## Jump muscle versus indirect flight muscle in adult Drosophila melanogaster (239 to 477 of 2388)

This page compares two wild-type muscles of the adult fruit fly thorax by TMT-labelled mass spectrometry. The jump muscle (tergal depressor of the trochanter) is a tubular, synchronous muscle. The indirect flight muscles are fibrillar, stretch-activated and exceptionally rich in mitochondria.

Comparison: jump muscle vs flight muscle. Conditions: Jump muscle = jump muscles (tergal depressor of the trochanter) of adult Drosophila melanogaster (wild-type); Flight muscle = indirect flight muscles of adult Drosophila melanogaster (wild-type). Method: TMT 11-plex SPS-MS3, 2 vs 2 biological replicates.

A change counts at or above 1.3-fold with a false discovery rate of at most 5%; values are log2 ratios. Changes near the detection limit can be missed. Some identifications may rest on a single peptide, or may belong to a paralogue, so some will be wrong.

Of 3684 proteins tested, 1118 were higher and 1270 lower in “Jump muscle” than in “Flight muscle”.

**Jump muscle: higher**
* cact (Cactus, isoform E) [M9PD95]	+1.8, 2/2 agree
* CG1648-RB (FI07350p) [C9QP80]	+1.8, 2/2 agree
* nsl1 (Non-specific lethal 1, isoform M) [E2QD16]	+1.8, 2/2 agree
* Gat (Transporter) [Q9V4E7]	+1.8, 2/2 agree
* wnd (Mitogen-activated protein kinase kinase kinase) [Q9VW24]	+1.8, 2/2 agree
* raptor-RA (MIP06744p) [C3KKC3]	+1.8, 2/2 agree
* wupA-RB (Troponin I) [E4NKJ4]	+1.8, 2/2 agree
* apt (Apontic) [O17430]	+1.8, 2/2 agree
* Dmel\CG4239 (GH25683p) [Q9VXG9]	+1.7, 2/2 agree
* wupA-RA (Troponin I) [E4NKM1]	+1.7, 2/2 agree
* Pkcdelta (Non-specific serine/threonine protein kinase) [Q9VYN1]	+1.7, 2/2 agree
* CG13774 (Uncharacterized protein, isoform B) [M9NCS3]	+1.7, 2/2 agree
* tmod (FI20012p1) [A8JRH3]	+1.7, 2/2 agree
* Q4QPV1 (IP04606p)	+1.7, 2/2 agree
* Dmel\CG6983 (Adipose-secreted signaling protein) [Q9VSK4]	+1.7, 2/2 agree
* Calr (Calreticulin) [Q9U916]	+1.7, 2/2 agree
* Sra-1-RA (FI23909p1) [U3PXB4]	+1.7, 2/2 agree
* Dmel\CG14933 (GH09228p1) [Q9VKE7]	+1.7, 2/2 agree
* Eaat2 (Amino acid transporter) [Q8T0S9]	+1.7, 2/2 agree
* cpb (F-actin-capping protein subunit beta) [M9PBN7]	+1.7, 2/2 agree
* Nup133 (Nup133) [A1YK79]	+1.7, 2/2 agree
* Sh3beta (Sh3beta, isoform D) [M9MSK4]	+1.7, 2/2 agree
* CG10724-RB (Actin-interacting protein 1) [C8VV50]	+1.7, 2/2 agree
* Dmel\CG5612 (RH40246p) [Q8SXF2]	+1.7, 2/2 agree
* EG:25E8.1 (EG:25E8.1 protein) [O46067]	+1.7, 2/2 agree
* FER (Tyrosine-protein kinase) [A0A0B4KFK7]	+1.7, 2/2 agree
* EMC2A (ER membrane protein complex subunit 2) [Q8SXY3]	+1.7, 2/2 agree
* Cbp53E (Calbindin 53E, isoform B) [A0A0B4LFM0]	+1.7, 2/2 agree
* ssx (EG:132E8.1 protein) [O76876]	+1.7, 2/2 agree
* B0LUZ3 (Drosomycin 5)	+1.7, 2/2 agree
* Dmel\CG1636 (LD42063p) [Q9W3G7]	+1.7, 2/2 agree
* CG5822 (LP22840p) [Q7KTP7]	+1.6, 2/2 agree
* Q6IDG2 (RE55992p)	+1.6, 2/2 agree
* Spase12-RA (GM01169p) [C6SUX5]	+1.6, 2/2 agree
* GC1 (Glutamate carrier 1, isoform A) [Q9VGF7]	+1.6, 2/2 agree
* CG14366 (Kramer, isoform G) [A0A0B4KH30]	+1.6, 2/2 agree
* Mhcl (Myosin heavy chain-like, isoform B) [Q8INC3]	+1.6, 2/2 agree
* Dmel\CG34291 (Seminal fluid protein) [A8JRD6]	+1.6, 2/2 agree
* Cnx99A (AT22968p) [Q8T410]	+1.6, 2/2 agree
* BcDNA.GH06032 (Cation-transporting ATPase) [Q9Y139]	+1.6, 2/2 agree
* Dmel\CG7409 (CG7409) [Q9VSA9]	+1.6, 2/2 agree
* coro (Coronin) [A0A0B4KEJ7]	+1.6, 2/2 agree
* Dmel\CG3587 (EG:39E1.2 protein) [O46079]	+1.6, 2/2 agree
* pHCl-1 (pH-sensitive chloride channel 1, isoform N) [M9PI70]	+1.6, 2/2 agree
* aspr (Asperous, isoform A) [Q9W5X1]	+1.6, 2/2 agree
* Dmel\CG4610 (GH24245p) [Q9W245]	+1.6, 2/2 agree
* CG42321-RH (Phospholipid-transporting ATPase) [D0Z766]	+1.6, 2/2 agree
* Rsf1 (RE39606p) [Q8SYR3]	+1.6, 2/2 agree
* Rtnl1 (Reticulon-like protein) [E1JHT6]	+1.6, 2/2 agree
* MKP-like (Dual specificity protein phosphatase) [A8JUQ2]	+1.6, 2/2 agree
* Dmel\CG7974 (GM02612p) [Q9W0A9]	+1.5, 2/2 agree
* sls-RA (MIP35084p1) [R4UAY6]	+1.5, 2/2 agree
* Dmel\CG15201 (GEO11412p1) [Q9VZ24]	+1.5, 2/2 agree
* KrT95D (Krueppel target at 95D, isoform A) [Q9VCE7]	+1.5, 2/2 agree
* CG11955 (Aminopeptidase) [Q95SR0]	+1.5, 2/2 agree
* Sms (RE15265p) [Q9VTW1]	+1.5, 2/2 agree
* Cpr65Au (Cuticular protein 65Au, isoform A) [Q9I7Q5]	+1.5, 2/2 agree
* Eig71Eg (Ecdysone-induced gene 71Eg) [Q9VUT0]	+1.5, 2/2 agree
* c62E-15 (Purine nucleoside phosphorylase) [Q7KV95]	+1.5, 2/2 agree
* jing (Jing, isoform H) [E2QC63]	+1.5, 2/2 agree
* Dmel\CG34331 (Uncharacterized protein, isoform B) [Q9W5X3]	+1.5, 2/2 agree
* Q29QT6 (IP12301p)	+1.5, 2/2 agree
* EndoU (Uridylate-specific endoribonuclease EndoU) [Q9VF14]	+1.5, 2/2 agree
* HspB8 (RE23625p) [Q8IQW5]	+1.5, 2/2 agree
* Npc2g (RE56164p) [Q8IGP0]	+1.5, 2/2 agree
* dl (Dorsal, isoform F) [C7LA93]	+1.5, 2/2 agree
* yuri (AT15149p) [Q8IHC0]	+1.5, 2/2 agree
* CG9257-RA (FI23935p1) [T1W1L4]	+1.5, 2/2 agree
* Strip (AT20596p) [Q9VZQ9]	+1.5, 2/2 agree
* Npc2h (GEO08227p1) [Q9VA41]	+1.5, 2/2 agree
* DmCG9981 (Phospholipid-transporting ATPase) [Q9VXG7]	+1.5, 2/2 agree
* up (Upheld, isoform P) [M9PHJ0]	+1.5, 2/2 agree
* Hsc70-3 (Heat shock 70-kDa protein cognate 3, isoform E) [F3YDH0]	+1.5, 2/2 agree
* Cp7Fb (Chorion protein b at 7F, isoform A) [Q9W3E8]	+1.5, 2/2 agree
* ORF3 (RNA-dependent DNA polymerase) [Q5BN19]	+1.5, 2/2 agree
* CaMKII (Calcium/calmodulin-dependent protein kinase II, isoform E) [A4V134]	+1.5, 2/2 agree
* Obp99a (Odorant-binding protein 99a) [D1FYI8]	+1.5, 2/2 agree
* BomBc3 (Bomanin bicipital 3, isoform A) [Q9VD48]	+1.5, 2/2 agree
* Dmel\CG1146 (GH12037p) [Q9W009]	+1.5, 2/2 agree
* Spase22-23 (Signal peptidase complex subunit 3) [A0A0B4K7R1]	+1.5, 2/2 agree
* CG15067-RA (RH32613p) [C1C5B4]	+1.4, 2/2 agree
* Cdep (Chondrocyte-derived ezrin-like domain containing protein, isoform G) [A8JQT5]	+1.4, 2/2 agree
* Tm1 (Uncharacterized protein) [Q6LEH1]	+1.4, 2/2 agree
* CG5174 (RH27395p) [Q8IGG3]	+1.4, 2/2 agree
* GXIVsPLA2 (GXIVsPLA2, isoform A) [Q9VUV6]	+1.4, 2/2 agree
* Dmel\CG2010 (F-box involved in polyQ pathogenesis, isoform A) [Q9VAK7]	+1.4, 2/2 agree
* A0A1B2AJW2 (GEO07171p1)	+1.4, 2/2 agree
* Kr-h2 (Kruppel homolog 2, isoform C) [X2J4W8]	+1.4, 2/2 agree
* Q9TWZ1 (Protein disulfide-isomerase)	+1.4, 2/2 agree
* Dmel\CG2915 (Zinc carboxypeptidase A 1) [Q0E9F9]	+1.4, 2/2 agree
* Dmel\CG6569 (Uncharacterized protein, isoform B) [Q8IN21]	+1.4, 2/2 agree
* Mbs (Protein phosphatase 1 regulatory subunit 12B) [Q8MT32]	+1.4, 2/2 agree
* Vps60 (Vacuolar protein sorting 60, isoform B) [M9PCV9]	+1.4, 2/2 agree
* Ptp36E (Protein tyrosine phosphatase 36E, isoform A) [Q9VJ95]	+1.4, 2/2 agree
* CG15654 (Uncharacterized protein, isoform D) [Q9W2L7]	+1.4, 2/2 agree
* Tm2 (Tropomyosin 2, isoform E) [A0A0B4KHJ9]	+1.4, 2/2 agree
* ERp44 (Endoplasmic reticulum protein 44, isoform A) [Q95TL8]	+1.4, 2/2 agree
* Srp54 (Splicing factor SRp54) [O61646]	+1.4, 2/2 agree
* Spn42De (RE02548p) [Q8SZF4]	+1.4, 2/2 agree
* Dmel\CG31717 (AT30094p) [Q8T8T9]	+1.4, 2/2 agree
* Cam-RB (AT15141p) [C6SUZ2]	+1.4, 2/2 agree
* HmgZ (HMG protein Z, isoform C) [A0A0B4LG36]	+1.4, 2/2 agree
* ERp60 (Protein disulfide-isomerase) [Q3YMU0]	+1.4, 2/2 agree
* Dmel\CG14961 (Uncharacterized protein) [Q9VZQ7]	+1.4, 2/2 agree
* Tm2-RC (FI17819p1) [H1UUJ7]	+1.4, 2/2 agree
* PIG-O (GPI ethanolamine phosphate transferase 3, catalytic subunit) [Q7YU86]	+1.4, 2/2 agree
* BcDNA:RH27395 (Uncharacterized protein, isoform B) [A1ZB83]	+1.4, 2/2 agree
* l(1)G0320 (Translocon-associated protein subunit alpha) [Q9W335]	+1.4, 2/2 agree
* ham (Hamlet, isoform B) [M9PBD2]	+1.4, 2/2 agree
* Dmel\CG7737 (LD46713p) [Q7K4C2]	+1.4, 2/2 agree
* CG15611 (GM09915p) [Q95S39]	+1.4, 2/2 agree
* Dmel\CG1142 (RE53401p) [Q8STI6]	+1.4, 2/2 agree
* HIP-R (Hsc/Hsp70-interacting protein related, isoform B) [E2QD63]	+1.4, 2/2 agree
* sti (Non-specific serine/threonine protein kinase) [M9PI41]	+1.4, 2/2 agree
* Dmel\CG8507 (LD29322p) [Q9VH64]	+1.4, 2/2 agree
* CG30279 (GH11358p) [Q9W280]	+1.4, 2/2 agree
* yps (LD37574p) [Q95RE4]	+1.4, 2/2 agree
* Phm (Peptidylglycine-alpha-hydroxylating monooxygenase, isoform B) [E2QCL8]	+1.4, 2/2 agree
* Pur-alpha (LD15002p) [Q95RR6]	+1.4, 2/2 agree
* jeb (JEB) [L0CQY4]	+1.4, 2/2 agree

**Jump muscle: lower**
* Gapdh2 (Glyceraldehyde-3-phosphate dehydrogenase) [M9PJN8]	-3.5, 2/2 agree
* NTPase (NTPase, isoform F) [M9PBV2]	-3.5, 2/2 agree
* HDC00511 (HDC00511) [Q6IHW8]	-3.4, 2/2 agree
* Dmel\CG7326 (RE39008p) [Q9VWP0]	-3.4, 2/2 agree
* CG6904-RA (Glycogen [starch] synthase) [D5SHR2]	-3.4, 2/2 agree
* ND1 (NADH-ubiquinone oxidoreductase chain 1) [C7DZL9]	-3.4, 2/2 agree
* Dmel\CG6106 (allantoinase) [Q9VWW1]	-3.4, 2/2 agree
* FBgn 33734 (LD23856p) [Q7K4T8]	-3.4, 2/2 agree
* Dlst (Dihydrolipoyllysine-residue succinyltransferase component of 2-oxoglutarate dehydrogenase complex, mitochondrial) [Q9VGQ1]	-3.4, 2/2 agree
* CG5261 (CG5261) [B1PGZ9]	-3.4, 2/2 agree
* Pdhb (Pyruvate dehydrogenase E1 component subunit beta, mitochondrial) [Q7K5K3]	-3.4, 2/2 agree
* GlyP (Alpha-1,4 glucan phosphorylase) [A4UZZ4]	-3.4, 2/2 agree
* ND-B14.5A (EG:152A3.7 protein) [O97418]	-3.4, 2/2 agree
* Q4QPS4 (IP03739p)	-3.4, 2/2 agree
* Pdha (Pyruvate dehydrogenase E1 component subunit alpha) [Q7KVX1]	-3.4, 2/2 agree
* ND-23 (NADH dehydrogenase (ubiquinone) 23 kDa subunit) [Q9VF27]	-3.4, 2/2 agree
* Dmel\CG9231 (Uncharacterized protein, isoform B) [X2JGV8]	-3.4, 2/2 agree
* Neb-cGP (Neb-cGP, isoform A) [Q9W2U8]	-3.4, 2/2 agree
* ScsbetaA (Succinate--CoA ligase) [A0A0B4JCW4]	-3.4, 2/2 agree
* ATPsynbetaL (ATP synthase subunit beta) [Q8T4C4]	-3.4, 2/2 agree
* UQCR-14 (Cytochrome b-c1 complex subunit 7) [Q9VXI6]	-3.4, 2/2 agree
* ND5 (NADH-ubiquinone oxidoreductase chain 5) [A0A1S6KX82]	-3.4, 2/2 agree
* ND-B18 (NADH dehydrogenase [ubiquinone] 1 beta subcomplex subunit 7) [Q9VXZ0]	-3.4, 2/2 agree
* Dmel\CG42780 (Uncharacterized protein, isoform B) [X2JAR4]	-3.4, 2/2 agree
* ATPsynC (ATP synthase, subunit C, isoform A) [Q6NN09]	-3.4, 2/2 agree
* NP15.6 (NADH dehydrogenase [ubiquinone] 1 beta subcomplex subunit 11, mitochondrial) [Q9V3L7]	-3.4, 2/2 agree
* Dmel\CG13954 (Uncharacterized protein, isoform C) [A1Z7U1]	-3.4, 2/2 agree
* Pepck2 (Phosphoenolpyruvate carboxykinase [GTP]) [Q7JXB5]	-3.4, 2/2 agree
* ND-SGDH (NADH dehydrogenase (Ubiquinone) SGDH subunit, isoform A) [Q9VTU2]	-3.3, 2/2 agree
* Dmel\CG10801 (Uncharacterized protein, isoform B) [M9PIY5]	-3.3, 2/2 agree
* UQCR-C2 (AT02348p) [Q9VV75]	-3.3, 2/2 agree
* HDC18498 (HDC18498) [Q6IIF0]	-3.3, 2/2 agree
* ACXD (adenylate cyclase) [Q8IGU9]	-3.3, 2/2 agree
* levy (Levy, isoform A) [Q9W1N3]	-3.3, 2/2 agree
* ND-B22 (NADH dehydrogenase [ubiquinone] 1 beta subcomplex subunit 9) [Q9VJZ4]	-3.3, 2/2 agree
* HDC12021 (HDC12021) [Q6IKN5]	-3.3, 2/2 agree
* COX7B (RH19679p) [Q9VVG5]	-3.3, 2/2 agree
* SdhBL (Succinate dehydrogenase [ubiquinone] iron-sulfur subunit, mitochondrial) [Q8SXL9]	-3.3, 2/2 agree
* Dmel\CG15544 (LP06141p) [Q9VA34]	-3.3, 2/2 agree
* kdn-RA (Citrate synthase) [C6TP50]	-3.3, 2/2 agree
* AGBE (1,4-Alpha-Glucan branching enzyme) [A1Z992]	-3.3, 2/2 agree
* Cep97 (Centrosomal protein 97kDa, isoform B) [Q9VQV7]	-3.3, 2/2 agree
* Cchl (Cytochrome c heme lyase) [Q9VD55]	-3.3, 2/2 agree
* ND-42 (NADH dehydrogenase [ubiquinone] 1 alpha subcomplex subunit 10, mitochondrial) [A4V383]	-3.3, 2/2 agree
* Dmel\CG42307 (GH15104p1) [B7Z0C9]	-3.3, 2/2 agree
* DNAlig3 (DNA ligase) [Q8MZC0]	-3.3, 2/2 agree
* Zmynd8 (MYND-type zinc finger-containing chromatin reader Zmynd8) [Q7KRS9]	-3.3, 2/2 agree
* UQCR-11 (Cytochrome b-c1 complex subunit 6) [A8Y535]	-3.2, 2/2 agree
* SmydA-2 (SET and MYND domain containing, arthropod-specific, member 2) [Q9VVV8]	-3.2, 2/2 agree
* E3 (Dihydrolipoyl dehydrogenase) [Q9VVL7]	-3.2, 2/2 agree
* CG5135 (GH10523p) [Q9VGQ5]	-3.2, 2/2 agree
* Dmel\CG12935 (LD08826p) [Q7JW07]	-3.2, 2/2 agree
* Dmel\CG1774 (GH08048p) [Q9V9W4]	-3.2, 2/2 agree
* ATPsynbeta (ATP synthase subunit beta) [X2JH42]	-3.2, 2/2 agree
* ND-30 (NADH dehydrogenase [ubiquinone] iron-sulfur protein 3, mitochondrial) [Q9VZU4]	-3.2, 2/2 agree
* ND-13A (NADH dehydrogenase [ubiquinone] iron-sulfur protein 6, mitochondrial) [Q9VMU0]	-3.2, 2/2 agree
* Ucp4A (RH64870p) [Q9VX14]	-3.2, 2/2 agree
* Dmel\CG17327 (peptidyl-tRNA hydrolase) [Q9VG06]	-3.2, 2/2 agree
* EG:22E5.10 (EG:22E5.10 protein) [O77269]	-3.2, 2/2 agree
* CG4995 (GH24658p) [Q8IH44]	-3.2, 2/2 agree
* Dmel\CG15456 (Migration and invasion enhancer 1) [Q9VRA0]	-3.2, 2/2 agree
* Dmel\CG14483 (GEO10187p1) [Q4QPR8]	-3.2, 2/2 agree
* Fum1 (fumarate hydratase) [Q9W3X6]	-3.2, 2/2 agree
* Dmel\CG13850 (GH07286p) [Q9VD14]	-3.1, 2/2 agree
* Nc73EF (Neural conserved at 73EF, isoform I) [A8JNU6]	-3.1, 2/2 agree
* Vajk4 (LD27203p) [Q7K0W4]	-3.1, 2/2 agree
* ND-MLRQ (GEO09626p1) [Q8SYJ2]	-3.1, 2/2 agree
* Tsp3A (Tetraspanin) [Q9W4X6]	-3.1, 2/2 agree
* Tmem126 (Transmembrane protein 126) [Q9VLM7]	-3.1, 2/2 agree
* Treh (Trehalase) [A5XCQ7]	-3.1, 2/2 agree
* Mdh2 (Malate dehydrogenase, mitochondrial) [Q9VEB1]	-3.1, 2/2 agree
* ND-15 (NADH dehydrogenase (Ubiquinone) 15 kDa subunit, isoform H) [M9PBY4]	-3.1, 2/2 agree
* ND-ACP (Acyl carrier protein) [M9PDU4]	-3.1, 2/2 agree
* CG32174-RC (Ubiquinone biosynthesis protein COQ4 homolog, mitochondrial) [E3CTI1]	-3.1, 2/2 agree
* Mitofilin (MICOS complex subunit MIC60) [A0A0B4KHL7]	-3.1, 2/2 agree
* ND-51L2 (NADH dehydrogenase (Ubiquinone) 51 kDa subunit-like 2, isoform A) [A1Z9Z7]	-3.1, 2/2 agree
* l(3)72Dr (Folate gamma-glutamyl hydrolase) [Q9VV00]	-3.1, 2/2 agree
* SmydA-3 (SET and MYND domain containing, arthropod-specific, member 3, isoform C) [M9NCT1]	-3.1, 2/2 agree
* ATPsyn-beta-RA (ATP synthase subunit beta) [D3DMY7]	-3.1, 2/2 agree
* ATPsynD (ATP synthase subunit d, mitochondrial) [A0A0B4LHL7]	-3.1, 2/2 agree
* NdufAF3 (NADH dehydrogenase [ubiquinone] 1 alpha subcomplex assembly factor 3) [Q9W1H9]	-3.0, 2/2 agree
* B5RIS0 (FI05218p)	-3.0, 2/2 agree
* tbrd-2 (IP14655p) [Q4V5A7]	-3.0, 2/2 agree
* l(3)87Df (Cytochrome c oxidase assembly protein COX20, mitochondrial) [Q9VG00]	-3.0, 2/2 agree
* Dmel\CG8475 (Phosphorylase b kinase regulatory subunit) [M9PCI5]	-3.0, 2/2 agree
* Dmel\CG11658 (LD30288p) [Q9VTM4]	-3.0, 2/2 agree
* Q0IGX7 (IP13829p)	-3.0, 2/2 agree
* NM_140022.1 (Ubiquitin-protein ligase E3B) [M9PEV2]	-3.0, 2/2 agree
* ND-PDSW (CG8844 protein) [Q9VQR2]	-3.0, 2/2 agree
* Dmel\CG9839 (LD40589p) [Q9VHL1]	-3.0, 2/2 agree
* Dmel\CG30114 (Uncharacterized protein) [A1ZB49]	-3.0, 2/2 agree
* COX5B (RH49324p) [Q86NN8]	-3.0, 2/2 agree
* CG7639 (LD18146p) [Q5BI33]	-3.0, 2/2 agree
* park (E3 ubiquitin-protein ligase parkin) [Q7KTX7]	-3.0, 2/2 agree
* alpha-Est10 (Carboxylic ester hydrolase) [Q24204]	-3.0, 2/2 agree
* Dmel\CG7382 (Mitochondrial import inner membrane translocase subunit Tim21) [Q9VMR0]	-3.0, 2/2 agree
* CG3683-RA (FI02880p) [B3DML8]	-3.0, 2/2 agree
* ND-MNLL (NADH dehydrogenase [ubiquinone] 1 beta subcomplex subunit 1) [Q9W3N7]	-3.0, 2/2 agree
* cdm (Cadmus, isoform A) [Q9VEC5]	-2.9, 2/2 agree
* CG3192-RB (RE31024p) [C7LAB3]	-2.9, 2/2 agree
* Hex-A (Phosphotransferase) [Q9W330]	-2.9, 2/2 agree
* HDC17116 (HDC17116) [Q6IIT8]	-2.9, 2/2 agree
* l(2)37Cc (Lethal (2) 37Cc, isoform D) [A0A023GQA5]	-2.9, 2/2 agree
* unc-13 (Unc-13, isoform E) [H9XVP2]	-2.9, 2/2 agree
* ald (Altered disjunction) [B6UW08]	-2.9, 2/2 agree
* CG10340 (GM04207p) [Q95SB2]	-2.9, 2/2 agree
* CG15003 (IP11796p) [Q4V606]	-2.9, 2/2 agree
* ND-18 (NADH dehydrogenase [ubiquinone] iron-sulfur protein 4, mitochondrial) [Q9VWI0]	-2.9, 2/2 agree
* ttm50 (Mitochondrial import inner membrane translocase subunit TIM50) [A0A0S0X8K7]	-2.9, 2/2 agree
* Dmel\CG10802 (Uncharacterized protein, isoform B) [M9PGD7]	-2.9, 2/2 agree
* Dmel\CG31278 (Peptide deformylase) [Q9VGY2]	-2.9, 2/2 agree
* Adgf-B (Adenosine deaminase-related growth factor B) [Q9VVK4]	-2.9, 2/2 agree
* Rtn4ip1 (NAD(P)H oxidoreductase RTN4IP1, mitochondrial) [Q8IPZ3]	-2.9, 2/2 agree
* CG9146 (Uncharacterized protein, isoform C) [M9PGQ5]	-2.9, 2/2 agree
* RhoGAP1A (GH15984p) [Q29QE1]	-2.9, 2/2 agree
* Dmel\CG5903 (MICOS complex subunit) [Q9VEY5]	-2.9, 2/2 agree
* NdufV3 (NADH:ubiquinone oxidoreductase subunit V3) [Q9VZ01]	-2.8, 2/2 agree
* Pmi (GH14535p2) [G4LTX1]	-2.8, 2/2 agree
* PhKgamma (phosphorylase kinase) [Q961E7]	-2.8, 2/2 agree